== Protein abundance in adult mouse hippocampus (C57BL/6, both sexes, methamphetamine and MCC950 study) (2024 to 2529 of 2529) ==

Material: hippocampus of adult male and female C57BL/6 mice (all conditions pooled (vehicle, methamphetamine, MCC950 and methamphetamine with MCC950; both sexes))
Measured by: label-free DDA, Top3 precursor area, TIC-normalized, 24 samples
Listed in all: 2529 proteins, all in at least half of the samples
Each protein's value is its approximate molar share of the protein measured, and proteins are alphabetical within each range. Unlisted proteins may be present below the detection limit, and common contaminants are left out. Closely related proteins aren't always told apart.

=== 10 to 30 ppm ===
Ablim2
Adcyap1r1
Ado
Ak2
Akr1e2
Apoa2
Apool
Asah1
Asap1
Atpaf1
Bcs1l
Bles03
Brsk2
Cacnb4
Cand2
Capn5
Capza1
Cars1
Ccny
Cdk14
Ciapin1
Cisd3
Clint1
Clstn1
Cmpk2
Cmtm5
Cnbp
Coasy
Cops8
Cplx3
Crat
Cryl1
Csnk1a1
Cyp46a1
Cyth1
Dad1
Dagla
Dip2b
Eif3k
Emd
Eml2
Ephb2
Exoc6b
Fah
Fam210a
Fnbp1
Ftl1
Gaa
Gapvd1
Gclc
Gfm1
Gga1
Ggps1
Ghitm
Grm1
Gstk1
Guk1
Hip1r
Hnrnpab
Hook3
Inpp5a
Ipo9
Irgq
Itgav
Kcnip4
Kctd4
Kif3a
Ktn1
L2hgdh
Limd2
Mccc2
Metap2
Mlc1
Mob4
Mobp
Mras
Msrb2
Myo6
Nck1
Ndufa11
Necab1
Nedd4l
Nhsl2
Nipsnap3b
Nisch
Nol3
Nomo1
Nova1
Nrxn2
Nudt10
Nudt21
Ogfr
Pcbp3
Pdk1
Pdpk1
Pitrm1
Pkia
Plch2
Pnp
Ppm1f
Ppp1r1b
Ppp1r21
Prkag2
Prmt8
Prrc2c
Prune1
Psme1
Pten
Ptgr2
Ptk2
Ptpn9
Puf60
Q91V76 Ester hydrolase C11orf54 homolog
Rab22a
Rab27b
Rab33b
Rbfox2
Reps1
Rftn2
Rgs17
Rgs7bp
Rmdn3
Rnf14
Rplp1
Sdcbp
Sf3b1
Sh3bgrl2
Sh3glb1
Slc20a2
Slc25a42
Slc27a4
Slc6a9
Smap2
Smarcc2
Smdt1
Snrpf
Srrt
Srsf5
Srsf6
Stim2
Strada
Strip1
Synj2bp
Syt17
Tagln
Tfam
Them6
Thumpd1
Tm9sf2
Tmem35a
Tnfaip8l3
Tomm40l
Tuba3a
Ubfd1
Uggt1
Upf1
Vipas39
Vps4a
Wdr44
Wipi2

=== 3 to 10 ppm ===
Abcf2
Abhd10
Abracl
Acan
Acap2
Acot1
Acss1
Acss2
Adss1
Agpat1
Aip
Akr1b8
Alad
Aldh18a1
Anp32b
Anp32e
Anxa3
Ap1s2
Apba1
Arhgap35
Arhgef6
Arhgef9
Arl1
Arl15
Arl6
Arpp21
Asns
Aspa
Atat1
Atxn2l
Babam2
Bag5
Banf1
Bcap29
Bcr
Bola2
Brinp1
Brox
Btf3
Bzw1
Ca1
Cacna2d2
Cadps2
Camkk2
Camsap3
Cat
Ccdc136
Ccdc25
Cdc42bpa
Cds1
Cetn2
Chchd2
Chmp6
Chp1
Cisd2
Clasp1
Cldn10
Clptm1
Clvs2
Cnpy3
Cntfr
Coa3
Coa6
Commd7
Copg1
Coro2a
Cox6a1
Cpped1
Cpsf7
Crkl
Csnk1d
Cuta
Cx3cl1
Cyth2
Daam1
Dazap1
Dcakd
Ddx19a
Dgke
Dlgap1
Dlgap2
Dmac2l
Dnaja4
Dnajb2
Dnajb4
Dnm2
Dock3
Dock9
Dynlt3
Eci2
Eif3m
Eif4g2
Eif4g3
Eif5a2
Elavl2
Elavl3
Elp1
Emc2
Epha5
Ephx2
Erc1
Erp44
Ethe1
Fahd1
Fam114a2
FAM120A
Fam171b
Flna
Fmn2
Fmnl1
Fyn
Gabarapl1
Gabrb1
Gatd1
Gclm
Gcsh
Gga3
Gjc3
Gldc
Gmpr2
Gnb4
Gnpda2
Gpx1
Grin2a
Grin2b
Gyg1
Habp4
Hbb-b2
Hcn2
Hdac6
Hdhd3
Hint3
Hopx
Hsd11b1
Iars1
Ica1
Ide
Idi1
Igbp1
Ilk
Itm2c
Jpt1
Kcna2
Kcna4
Kcnip2
Kcnj10
Kcnq2
Kpna4
Lactb
Lamp2
Lamp5
Larp1
Letmd1
Lsm4
Luc7l
Lzic
M6pr
Magi2
Map7
Mapk8
Mark1
Mboat7
Mettl26
Mix23
Mlec
Mon2
Mpp1
Mri1
Msra
Mtmr9
Mtres1
Myh11
Myh14
Nagk
Nans
Nedd4
Nlgn4l
Nln
Nme3
Nmral1
Nmt2
Nrbp2
Nrp1
Nsmf
Nwd2
Opalin
Oscp1
Oxsr1
Padi2
Pcnp
Pdpr
Pgap1
Phaf1
Pik3c3
Pik3r4
Plcl1
Plcxd3
Pmpca
Pmpcb
Pnpo
Ppm1g
Ppp1r14a
Ppp6c
Ppp6r2
Prpf8
Prps2
Psme2
Purg
Pycr3
Pym1
Q8C3W1 Uncharacterized protein C1orf198 homolog
Qki
Rab11fip2
Rab15
Rab24
Rabgap1
Rabif
Rac3
Rad23a
Rap2c
Rbbp7
Rbm3
Rcan1
Reps2
Rin1
Rragc
RtcA
Rtn4ip1
Rwdd1
Sbds
Sec62
Serpina1e
Setd3
Sf1
Sf3b3
Sgsm1
Slc2a13
Slc30a1
Slc30a9
Slc4a8
Snrpa
Snrpc
Snrpd1
Snrpe
Snx5
Sorbs1
Spag9
Srrm2
Stim1
Stx16
Stx6
Sumo1
Syap1
Syn3
Syt12
Syt5
Tacc1
Taok1
Tesc
Thrap3
Thsd7a
Tial1
Tigar
Timm10b
Timm22
Tmed4
Tnpo3
Tom1
Tpr
Triap1
Trim32
Ttc39c
Txn2
Txnrd2
U2af1
Uba52
Ube2v2
Ubl5
Ubr4
Ufd1
Uqcc1
Usp46
Vac14
Vamp7
Vps28
Vps50
Vti1b
Vwa5a
Vwa8
Wnk1
Ythdf2
Zfr
Zyg11b

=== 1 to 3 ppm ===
Abhd11
Actn2
Adcy1
Adgrl3
Arhgap12
Atg7
Carhsp1
Cd38
Cntn2
Cpne2
Ctbp2
Czib
Dip2a
Dnajc8
Ehbp1
Emb
Eml1
Erlin1
Esyt2
Gabra5
Hpx
Htra2
Itgb8
Kif3b
Myl3
Opa3
Osbpl8
Pcyox1l
Ppp2r5b
Ptrh2
Rbm39
Scarb2
Sec13
Stmn2
Stub1
Trmt112
Ttn
Vps13a
Ythdf1

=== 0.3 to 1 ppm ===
Arfgef3
Bcl2l1
Cdk18
Dgki
Gh1
H2ax
Pip5k1a
Prrc2a
Supv3l1
Tcp11l1
Timm29
Wdr11

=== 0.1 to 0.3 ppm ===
Camsap2
S100b